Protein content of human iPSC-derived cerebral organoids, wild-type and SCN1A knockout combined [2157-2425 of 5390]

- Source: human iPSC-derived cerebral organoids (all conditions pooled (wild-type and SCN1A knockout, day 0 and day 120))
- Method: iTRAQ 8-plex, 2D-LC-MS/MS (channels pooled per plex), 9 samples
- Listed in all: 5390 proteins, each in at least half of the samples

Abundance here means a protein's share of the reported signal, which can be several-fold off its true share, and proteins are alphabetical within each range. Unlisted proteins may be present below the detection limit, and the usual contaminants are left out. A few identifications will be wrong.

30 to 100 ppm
- ACTR10
- AMPD2
- AP3M1
- ARHGAP35
- ATOX1
- BYSL
- CCNB1
- CSNK1A1
- DBT
- DDRGK1
- DDX47
- DIS3
- EMG1
- EPHB2
- FGF2
- FIP1L1
- GBA1
- GIT1
- GORASP2
- GPRIN1
- GRN
- HIBADH
- HINT3
- HSPA2
- KDM3B
- KIF2C
- LAMTOR1
- LBR
- LSM7
- MAP6
- MARK2
- MPI
- MRPS23
- MUC13
- NCAN
- NCS1
- NDUFS7
- NUBP2
- PANK4
- PDPR
- PRPSAP1
- RAB13
- RAB8B
- RPP30
- RPRD1A
- RTCA
- SBF1
- SEC24A
- SMC4
- SPATS2L
- SRP19
- STAM
- STT3B
- SYNJ2BP-COX16
- TIAL1
- TIMM8A
- TKFC
- TMED2
- TRIO
- TRNT1
- TTC38
- USP39
- ZRANB2

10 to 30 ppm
- ACADSB
- ACOT1/ACOT2
- ACP2
- ACSS2
- ACTBL2
- ADNP
- APOO
- ARSA
- ARSB
- ATP5ME
- ATP6V1G1
- BCKDHA
- CDC73
- CDIPT
- CDK11B/CDK11A
- CDK16
- CGN
- CHID1
- CHMP1B
- CLCA1
- CLPTM1
- CLPX
- COA3
- COL18A1
- CPOX
- CSTF1
- CSTF2T
- CTR9
- CWC27
- CYP4X1
- DCAF13
- DNAJC9
- DNMT1
- DNPH1
- DYNLT1
- EFL1
- EIF2B2
- EIF2B5
- ELP2
- EPHX2
- EPS15
- EXOC5
- EXOC6B
- EXOSC2
- EXOSC6
- FKBP5
- FUCA1
- FYN
- GALC
- GALK1
- GALNT7
- GAMT
- GATAD2A
- GMPR2
- GNA13
- GOLGA2
- GOLGB1
- GOLPH3
- GSPT2
- GTF2F1
- GTF3C1
- HAGH
- HBS1L
- HDGFL2
- HDHD2
- HECTD1
- HMGN1
- HSP90AB4P
- HSPA12A
- HYPK
- IAH1
- IGSF8
- ILKAP
- IPO11
- ITM2C
- ITSN1
- KBTBD11
- KIDINS220
- KIFBP
- LAMB1
- LARS2
- LIG1
- LIMA1
- LIN7A
- LIPA
- LPP
- LUC7L
- M6PR
- MAD2L1
- MBD3
- ME3
- MOB1B/MOB1A
- MOV10
- MPHOSPH10
- MPZL1
- MRE11
- MRPL1
- MRPL38
- MRPL47
- MRPL50
- MRPS25
- MRPS31
- MT-ATP6
- NAXD
- NCAM2
- NCAPH
- NDRG4
- NDUFA12
- NDUFB9
- NFU1
- NHP2
- NOC2L
- NOL6
- NPM3
- NQO2
- NT5C
- NTM
- NUDT2
- NUDT9
- NUP210
- NUP35
- NUP54
- NXF1
- OSTC
- PBRM1
- PDCD10
- PDS5B
- PITPNC1
- PLCD1
- PLPBP
- PLXNB2
- POGZ
- POU5F1/POU5F1B
- PPFIA3
- PPIH
- PPP4R3A
- PPP6R3
- PQBP1
- PRAF2
- PREPL
- PRKACA
- PRKCE
- PRORP
- PRP4K
- PSPH
- PTK2
- PTPRS
- PUS7
- RALGAPB
- RAP2B
- RBM15
- RBM17
- REEP5
- REXO2
- RFC3
- RHOT1
- RNF2
- RPF2
- RPL7L1
- RPRD1B
- RRP15
- RRP9
- SARM1
- SCAMP3
- SCAMP5
- SELENBP1
- SELENOF
- SERPINB6
- SGPL1
- SKIC3
- SMAP
- SMARCA1
- SMNDC1
- SNAP29
- SNCB
- SNRPC
- SNX5
- STAG1
- STAT3
- STRN
- STUB1
- STX1A
- SYN2
- SYNE2
- SYNJ1
- TAB1
- TBC1D13
- TBC1D15
- TFCP2
- THOC2
- TIMM9
- TMEM97
- TMT1A
- TOMM34
- TRIM25
- UBE2Z
- UBE3A
- UFD1
- UTP4
- UTRN
- VPS16
- WASHC5
- WDR3
- WDR47
- YES1
- ZNF638